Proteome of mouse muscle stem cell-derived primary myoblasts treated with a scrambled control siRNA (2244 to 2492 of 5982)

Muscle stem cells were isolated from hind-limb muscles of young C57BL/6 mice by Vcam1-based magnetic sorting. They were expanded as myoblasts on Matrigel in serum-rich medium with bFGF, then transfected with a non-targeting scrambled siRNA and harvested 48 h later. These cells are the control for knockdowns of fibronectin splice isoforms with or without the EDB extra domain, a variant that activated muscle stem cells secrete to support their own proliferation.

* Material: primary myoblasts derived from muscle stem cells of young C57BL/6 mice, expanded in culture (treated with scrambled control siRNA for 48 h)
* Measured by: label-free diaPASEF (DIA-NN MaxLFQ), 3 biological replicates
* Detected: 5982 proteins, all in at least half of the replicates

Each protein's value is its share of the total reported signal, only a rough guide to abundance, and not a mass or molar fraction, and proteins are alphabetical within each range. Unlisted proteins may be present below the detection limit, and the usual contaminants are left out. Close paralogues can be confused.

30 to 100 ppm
{"Gene": "Aaas", "Description": "Aladin"}
{"Gene": "Acot2/Acot1", "Description": "Acyl-coenzyme A thioesterase 2, mitochondrial"}
{"Gene": "Adgre5", "Description": "Adhesion G protein-coupled receptor E5"}
{"Gene": "Adissp", "Description": "Adipose-secreted signaling protein"}
{"Gene": "Agfg1", "Description": "Arf-GAP domain and FG repeat-containing protein 1"}
{"Gene": "Ak3", "Description": "GTP:AMP phosphotransferase AK3, mitochondrial"}
{"Gene": "Akr1b10", "Description": "Aldo-keto reductase family 1, member B10"}
{"Gene": "Ap1s1", "Description": "AP-1 complex subunit sigma-1A"}
{"Gene": "Ap3d1", "Description": "AP-3 complex subunit delta-1"}
{"Gene": "Ap3s1", "Description": "AP-3 complex subunit sigma-1"}
{"Gene": "Araf", "Description": "Serine/threonine-protein kinase A-Raf"}
{"Gene": "Arfgap2", "Description": "ADP-ribosylation factor GTPase-activating protein 2"}
{"Gene": "Arglu1", "Description": "Arginine and glutamate-rich protein 1"}
{"Gene": "Armc6", "Description": "Armadillo repeat-containing protein 6"}
{"Gene": "Atg3", "Description": "Ubiquitin-like-conjugating enzyme ATG3"}
{"Gene": "Atg7", "Description": "Ubiquitin-like modifier-activating enzyme ATG7"}
{"Gene": "Atp13a1", "Description": "Endoplasmic reticulum transmembrane helix translocase"}
{"Gene": "Atp6v1g1", "Description": "V-type proton ATPase subunit G 1"}
{"Gene": "Bad", "Description": "Bcl2-associated agonist of cell death"}
{"Gene": "Bag2", "Description": "BAG family molecular chaperone regulator 2"}
{"Gene": "Baiap2", "Description": "BAR/IMD domain-containing adapter protein 2"}
{"Gene": "Bcat2", "Description": "Branched-chain-amino-acid aminotransferase, mitochondrial"}
{"Gene": "Bicd2", "Description": "Protein bicaudal D homolog 2"}
{"Gene": "Bola1", "Description": "BolA-like protein 1"}
{"Gene": "Brcc3", "Description": "Lys-63-specific deubiquitinase BRCC36"}
{"Gene": "Ca8", "Description": "Carbonic anhydrase-related protein"}
{"Gene": "Cactin", "Description": "Splicing factor Cactin"}
{"Gene": "Cbr3", "Description": "Carbonyl reductase [NADPH] 3"}
{"Gene": "Ccdc6", "Description": "Coiled-coil domain-containing protein 6"}
{"Gene": "Ccm2", "Description": "Cerebral cavernous malformations protein 2 homolog"}
{"Gene": "Cdc123", "Description": "Translation initiation factor eIF2 assembly protein"}
{"Gene": "Cdc23", "Description": "Cell division cycle protein 23 homolog"}
{"Gene": "Cdh2", "Description": "Cadherin-2"}
{"Gene": "Cdipt", "Description": "CDP-diacylglycerol--inositol 3-phosphatidyltransferase"}
{"Gene": "Cdk11b", "Description": "Cyclin-dependent kinase 11B"}
{"Gene": "Cdk5", "Description": "Cyclin-dependent kinase 5"}
{"Gene": "Cdkn1a", "Description": "Cyclin-dependent kinase inhibitor 1"}
{"Gene": "Cdkn2b", "Description": "Cyclin-dependent kinase 4 inhibitor B"}
{"Gene": "Cenpv", "Description": "Centromere protein V"}
{"Gene": "Cert1", "Description": "Ceramide transfer protein"}
{"Gene": "Chchd7", "Description": "Coiled-coil-helix-coiled-coil-helix domain-containing protein 7"}
{"Gene": "Chuk", "Description": "Inhibitor of nuclear factor kappa-B kinase subunit alpha"}
{"Gene": "Ciapin1", "Description": "Anamorsin"}
{"Gene": "Ckap2", "Description": "Cytoskeleton-associated protein 2"}
{"Gene": "Clec11a", "Description": "C-type lectin domain family 11 member A"}
{"Gene": "Comp", "Description": "Cartilage oligomeric matrix protein"}
{"Gene": "Cops7a", "Description": "COP9 signalosome complex subunit 7a"}
{"Gene": "Cotl1", "Description": "Coactosin-like protein"}
{"Gene": "Creg1", "Description": "Protein CREG1"}
{"Gene": "Crot", "Description": "Peroxisomal carnitine O-octanoyltransferase"}
{"Gene": "Crtap", "Description": "Cartilage-associated protein"}
{"Gene": "Csnk2a2", "Description": "Casein kinase II subunit alpha'"}
{"Gene": "Cstf3", "Description": "Cleavage stimulation factor subunit 3"}
{"Gene": "Ctc1", "Description": "CST complex subunit CTC1"}
{"Gene": "Cul4a", "Description": "Cullin-4A"}
{"Gene": "Cyp51a1", "Description": "Lanosterol 14-alpha demethylase"}
{"Gene": "Czib", "Description": "CXXC motif containing zinc binding protein"}
{"Gene": "Dab2", "Description": "Disabled homolog 2"}
{"Gene": "Dad1", "Description": "Dolichyl-diphosphooligosaccharide--protein glycosyltransferase subunit DAD1"}
{"Gene": "Ddi2", "Description": "Protein DDI1 homolog 2"}
{"Gene": "Ddx51", "Description": "ATP-dependent RNA helicase DDX51"}
{"Gene": "Denr", "Description": "Density-regulated protein"}
{"Gene": "Dhrs1", "Description": "Dehydrogenase/reductase SDR family member 1"}
{"Gene": "Dhrs4", "Description": "Dehydrogenase/reductase SDR family member 4"}
{"Gene": "Dis3", "Description": "Exosome complex exonuclease RRP44"}
{"Gene": "Dlgap4", "Description": "Disks large-associated protein 4"}
{"Gene": "Dnajb1", "Description": "DnaJ homolog subfamily B member 1"}
{"Gene": "Dohh", "Description": "Deoxyhypusine hydroxylase"}
{"Gene": "Dst", "Description": "Dystonin"}
{"Gene": "Dynll2", "Description": "Dynein light chain 2, cytoplasmic"}
{"Gene": "Eif4a2", "Description": "Eukaryotic initiation factor 4A-II"}
{"Gene": "Erbin", "Description": "Erbin"}
{"Gene": "Exog", "Description": "Nuclease EXOG, mitochondrial"}
{"Gene": "Exosc1", "Description": "Exosome complex component CSL4"}
{"Gene": "Fcf1", "Description": "rRNA-processing protein FCF1 homolog"}
{"Gene": "Fkbp11", "Description": "Peptidyl-prolyl cis-trans isomerase FKBP11"}
{"Gene": "Fkbp8", "Description": "Peptidyl-prolyl cis-trans isomerase FKBP8"}
{"Gene": "Fnta", "Description": "Protein farnesyltransferase/geranylgeranyltransferase type-1 subunit alpha"}
{"Gene": "Fryl", "Description": "FRY like transcription coactivator"}
{"Gene": "Fth1", "Description": "Ferritin heavy chain"}
{"Gene": "Galnt2", "Description": "Polypeptide N-acetylgalactosaminyltransferase 2"}
{"Gene": "Gatad2a", "Description": "Transcriptional repressor p66 alpha"}
{"Gene": "Gcsh", "Description": "Glycine cleavage system H protein, mitochondrial"}
{"Gene": "Gemin8", "Description": "Gem-associated protein 8"}
{"Gene": "Gigyf2", "Description": "GRB10-interacting GYF protein 2"}
{"Gene": "Gnpda2", "Description": "Glucosamine-6-phosphate deaminase 2"}
{"Gene": "Golt1b", "Description": "Vesicle transport protein GOT1B"}
{"Gene": "Gosr2", "Description": "Golgi SNAP receptor complex member 2"}
{"Gene": "Grhpr", "Description": "Glyoxylate reductase/hydroxypyruvate reductase"}
{"Gene": "Gtf2a2", "Description": "Transcription initiation factor IIA subunit 2"}
{"Gene": "Gtf3c1", "Description": "General transcription factor 3C polypeptide 1"}
{"Gene": "Gyg1", "Description": "Glycogenin-1"}
{"Gene": "Hacd3", "Description": "Very-long-chain (3R)-3-hydroxyacyl-CoA dehydratase 3"}
{"Gene": "Hccs", "Description": "Holocytochrome c-type synthase"}
{"Gene": "Hemk2", "Description": "Methyltransferase HEMK2"}
{"Gene": "Hmbs", "Description": "Porphobilinogen deaminase"}
{"Gene": "Hmgcl", "Description": "Hydroxymethylglutaryl-CoA lyase, mitochondrial"}
{"Gene": "Hpf1", "Description": "Histone PARylation factor 1"}
{"Gene": "Hsd17b7", "Description": "3-keto-steroid reductase/17-beta-hydroxysteroid dehydrogenase 7"}
{"Gene": "Iah1", "Description": "Isoamyl acetate-hydrolyzing esterase 1 homolog"}
{"Gene": "Imp3", "Description": "U3 small nucleolar ribonucleoprotein protein IMP3"}
{"Gene": "Impact", "Description": "Protein IMPACT"}
{"Gene": "Irf2bp1", "Description": "Interferon regulatory factor 2-binding protein 1"}
{"Gene": "Kctd5", "Description": "BTB/POZ domain-containing protein KCTD5"}
{"Gene": "Kif13b", "Description": "Kinesin family member 13B"}
{"Gene": "Kif3a", "Description": "Kinesin-like protein KIF3A"}
{"Gene": "Lamc1", "Description": "Laminin subunit gamma-1"}
{"Gene": "Lamtor3", "Description": "Ragulator complex protein LAMTOR3"}
{"Gene": "Lbr", "Description": "Delta(14)-sterol reductase LBR"}
{"Gene": "Lcmt1", "Description": "Leucine carboxyl methyltransferase 1"}
{"Gene": "Llph", "Description": "Protein LLP homolog"}
{"Gene": "Lrch4", "Description": "Leucine-rich repeat and calponin homology domain-containing protein 4"}
{"Gene": "Lsg1", "Description": "Large subunit GTPase 1 homolog"}
{"Gene": "Lss", "Description": "Lanosterol synthase"}
{"Gene": "Lyar", "Description": "Cell growth-regulating nucleolar protein"}
{"Gene": "Lypla2", "Description": "Acyl-protein thioesterase 2"}
{"Gene": "Magt1", "Description": "Dolichyl-diphosphooligosaccharide--protein glycosyltransferase subunit MAGT1"}
{"Gene": "Map4k4", "Description": "Mitogen-activated protein kinase kinase kinase kinase 4"}
{"Gene": "Mapkapk2", "Description": "MAP kinase-activated protein kinase 2"}
{"Gene": "Med24", "Description": "Mediator of RNA polymerase II transcription subunit 24"}
{"Gene": "Micall2", "Description": "MICAL-like protein 2"}
{"Gene": "Micu2", "Description": "Calcium uptake protein 2, mitochondrial"}
{"Gene": "Mmgt1", "Description": "ER membrane protein complex subunit 5"}
{"Gene": "Mmut", "Description": "Methylmalonyl-CoA mutase, mitochondrial"}
{"Gene": "Mob1b/Mob1a", "Description": "MOB kinase activator 1B"}
{"Gene": "Mob4", "Description": "MOB-like protein phocein"}
{"Gene": "Mogs", "Description": "Mannosyl-oligosaccharide glucosidase"}
{"Gene": "Mov10", "Description": "Putative helicase MOV-10"}
{"Gene": "Mpc2", "Description": "Mitochondrial pyruvate carrier 2"}
{"Gene": "Mri1", "Description": "Methylthioribose-1-phosphate isomerase"}
{"Gene": "Mrpl18", "Description": "Large ribosomal subunit protein uL18m"}
{"Gene": "Mrpl2", "Description": "Large ribosomal subunit protein uL2m"}
{"Gene": "Mrpl48", "Description": "Mitochondrial ribosomal protein L48"}
{"Gene": "Mrpl51", "Description": "Large ribosomal subunit protein mL51"}
{"Gene": "Mrpl9", "Description": "Large ribosomal subunit protein bL9m"}
{"Gene": "Mrps16", "Description": "Small ribosomal subunit protein bS16m"}
{"Gene": "Mrps17", "Description": "Small ribosomal subunit protein uS17m"}
{"Gene": "Mrps18a", "Description": "Large ribosomal subunit protein mL66"}
{"Gene": "Mrps18b", "Description": "Small ribosomal subunit protein mS40"}
{"Gene": "Mrps21", "Description": "Small ribosomal subunit protein bS21m"}
{"Gene": "Mrps22", "Description": "Small ribosomal subunit protein mS22"}
{"Gene": "Mrps30", "Description": "Large ribosomal subunit protein mL65"}
{"Gene": "Mrps5", "Description": "Small ribosomal subunit protein uS5m"}
{"Gene": "Mrrf", "Description": "Ribosome-recycling factor, mitochondrial"}
{"Gene": "Mta1", "Description": "Metastasis associated 1"}
{"Gene": "Mtdh", "Description": "Protein LYRIC"}
{"Gene": "Mydgf", "Description": "Myeloid-derived growth factor"}
{"Gene": "Myo9b", "Description": "Myosin IXb"}
{"Gene": "Naa25", "Description": "N-alpha-acetyltransferase 25, NatB auxiliary subunit"}
{"Gene": "Naga", "Description": "Alpha-N-acetylgalactosaminidase"}
{"Gene": "Napg", "Description": "Gamma-soluble NSF attachment protein"}
{"Gene": "Ncapg", "Description": "Non-SMC condensin I complex, subunit G"}
{"Gene": "Ncaph", "Description": "Condensin complex subunit 2"}
{"Gene": "Ncbp1", "Description": "Nuclear cap-binding protein subunit 1"}
{"Gene": "Ndrg3", "Description": "Protein NDRG3"}
{"Gene": "Ndufb5", "Description": "NADH dehydrogenase [ubiquinone] 1 beta subcomplex subunit 5, mitochondrial"}
{"Gene": "Nherf1", "Description": "Na(+)/H(+) exchange regulatory cofactor NHE-RF1"}
{"Gene": "Noc4l", "Description": "Nucleolar complex protein 4 homolog"}
{"Gene": "Nol11", "Description": "Nucleolar protein 11"}
{"Gene": "Nol6", "Description": "Nucleolar protein 6"}
{"Gene": "Nol7", "Description": "U3 small nucleolar RNA-associated protein NOL7"}
{"Gene": "Npepl1", "Description": "Probable aminopeptidase NPEPL1"}
{"Gene": "Nudcd3", "Description": "NudC domain-containing protein 3"}
{"Gene": "Nudt14", "Description": "Uridine diphosphate glucose pyrophosphatase NUDT14"}
{"Gene": "Nup107", "Description": "Nuclear pore complex protein Nup107"}
{"Gene": "Nup214", "Description": "Nuclear pore complex protein Nup214"}
{"Gene": "Nup50", "Description": "Nuclear pore complex protein Nup50"}
{"Gene": "Nvl", "Description": "Nuclear valosin-containing protein-like"}
{"Gene": "Pacsin3", "Description": "Protein kinase C and casein kinase II substrate protein 3"}
{"Gene": "Pbrm1", "Description": "Protein polybromo-1"}
{"Gene": "Pdcl", "Description": "Phosducin-like protein"}
{"Gene": "Pelo", "Description": "Protein pelota homolog"}
{"Gene": "Pgm3", "Description": "Phosphoacetylglucosamine mutase"}
{"Gene": "Pigk", "Description": "GPI-anchor transamidase"}
{"Gene": "Pik3c3", "Description": "Phosphatidylinositol 3-kinase catalytic subunit type 3"}
{"Gene": "Pitpnm1", "Description": "Membrane-associated phosphatidylinositol transfer protein 1"}
{"Gene": "Plod1", "Description": "Procollagen-lysine,2-oxoglutarate 5-dioxygenase 1"}
{"Gene": "Pmm2", "Description": "Phosphomannomutase 2"}
{"Gene": "Poglut1", "Description": "Protein O-glucosyltransferase 1"}
{"Gene": "Pogz", "Description": "Pogo transposable element with ZNF domain"}
{"Gene": "Pold1", "Description": "DNA polymerase delta catalytic subunit"}
{"Gene": "Ppat", "Description": "Amidophosphoribosyltransferase"}
{"Gene": "Ppp1r18", "Description": "Phostensin"}
{"Gene": "Ppp4c", "Description": "Serine/threonine-protein phosphatase 4 catalytic subunit"}
{"Gene": "Ppp4r2", "Description": "Serine/threonine-protein phosphatase 4 regulatory subunit 2"}
{"Gene": "Ppt2", "Description": "Lysosomal thioesterase PPT2"}
{"Gene": "Prkacb", "Description": "cAMP-dependent protein kinase catalytic subunit beta"}
{"Gene": "Prpsap2", "Description": "Phosphoribosyl pyrophosphate synthase-associated protein 2"}
{"Gene": "Prrc2a", "Description": "Protein PRRC2A"}
{"Gene": "Ptgr2", "Description": "Prostaglandin reductase 2"}
{"Gene": "Ptgr3", "Description": "Prostaglandin reductase-3"}
{"Gene": "Pym1", "Description": "Partner of Y14 and mago"}
{"Gene": "Rab12", "Description": "Ras-related protein Rab-12"}
{"Gene": "Rab3gap2", "Description": "RAB3 GTPase activating protein subunit 2"}
{"Gene": "Rabgap1", "Description": "Rab GTPase-activating protein 1"}
{"Gene": "Rai14", "Description": "Ankycorbin"}
{"Gene": "Rdh13", "Description": "Retinol dehydrogenase 13"}
{"Gene": "Rfc4", "Description": "Replication factor C subunit 4"}
{"Gene": "Rfk", "Description": "Riboflavin kinase"}
{"Gene": "Rpl7l1", "Description": "Large ribosomal subunit protein uL30-like 1"}
{"Gene": "Rragc/Rragd", "Description": "Ras-related GTP-binding protein C"}
{"Gene": "Rrm2", "Description": "Ribonucleoside-diphosphate reductase subunit M2"}
{"Gene": "Rrp9", "Description": "U3 small nucleolar RNA-interacting protein 2"}
{"Gene": "Scaf11", "Description": "SR-related CTD-associated factor 11"}
{"Gene": "Scaf8", "Description": "SR-related and CTD-associated factor 8"}
{"Gene": "Scamp2", "Description": "Secretory carrier-associated membrane protein 2"}
{"Gene": "Scyl2", "Description": "SCY1-like protein 2"}
{"Gene": "Sdcbp", "Description": "Syntenin-1"}
{"Gene": "Senp3", "Description": "Sentrin-specific protease 3"}
{"Gene": "Serpinb1a", "Description": "Leukocyte elastase inhibitor A"}
{"Gene": "Sf3b4", "Description": "Splicing factor 3B subunit 4"}
{"Gene": "Sfr1", "Description": "Swi5-dependent recombination DNA repair protein 1 homolog"}
{"Gene": "Snx24", "Description": "Sorting nexin-24"}
{"Gene": "Spc24", "Description": "Kinetochore protein Spc24"}
{"Gene": "Srl", "Description": "Sarcalumenin"}
{"Gene": "Srrm1", "Description": "Serine/arginine repetitive matrix protein 1"}
{"Gene": "Stk3", "Description": "Serine/threonine-protein kinase 3"}
{"Gene": "Stx7", "Description": "Syntaxin-7"}
{"Gene": "Syap1", "Description": "Synapse-associated protein 1"}
{"Gene": "Tbrg4", "Description": "FAST kinase domain-containing protein 4"}
{"Gene": "Tead1", "Description": "Transcriptional enhancer factor TEF-1"}
{"Gene": "Tgfb1i1", "Description": "Transforming growth factor beta-1-induced transcript 1 protein"}
{"Gene": "Thada", "Description": "tRNA (32-2'-O)-methyltransferase regulator THADA"}
{"Gene": "Thyn1", "Description": "Thymocyte nuclear protein 1"}
{"Gene": "Timm9", "Description": "Mitochondrial import inner membrane translocase subunit Tim9"}
{"Gene": "Tjap1", "Description": "Tight junction-associated protein 1"}
{"Gene": "Tjp2", "Description": "Tight junction protein 2"}
{"Gene": "Tmem201", "Description": "Transmembrane protein 201"}
{"Gene": "Tnks1bp1", "Description": "182 kDa tankyrase-1-binding protein"}
{"Gene": "Tpbg", "Description": "Trophoblast glycoprotein"}
{"Gene": "Tsen34", "Description": "tRNA-splicing endonuclease subunit Sen34"}
{"Gene": "Twf2", "Description": "Twinfilin-2"}
{"Gene": "Ube3c", "Description": "Ubiquitin-protein ligase E3C"}
{"Gene": "Ubl7", "Description": "Ubiquitin-like protein 7"}
{"Gene": "Ublcp1", "Description": "Ubiquitin-like domain-containing CTD phosphatase 1"}
{"Gene": "Ubr2", "Description": "E3 ubiquitin-protein ligase UBR2"}
{"Gene": "Ubxn7", "Description": "UBX domain-containing protein 7"}
{"Gene": "Utp14a", "Description": "U3 small nucleolar RNA-associated protein 14 homolog A"}
{"Gene": "Vps33a", "Description": "Vacuolar protein sorting-associated protein 33A"}
{"Gene": "Washc3", "Description": "WASH complex subunit 3"}
{"Gene": "Washc4", "Description": "WASH complex subunit 4"}
{"Gene": "Wdr46", "Description": "WD repeat-containing protein 46"}
{"Gene": "Wnk1", "Description": "Serine/threonine-protein kinase WNK1"}
{"Gene": "Xrcc6", "Description": "X-ray repair cross-complementing protein 6"}
{"Gene": "Zc3h4", "Description": "Zinc finger CCCH domain-containing protein 4"}
{"Gene": "Znf326", "Description": "DBIRD complex subunit ZNF326"}
{"Gene": "Znf622", "Description": "Cytoplasmic 60S subunit biogenesis factor ZNF622"}
{"Gene": "Zranb2", "Description": "Zinc finger Ran-binding domain-containing protein 2"}
{"Gene": "Zw10", "Description": "Centromere/kinetochore protein zw10 homolog"}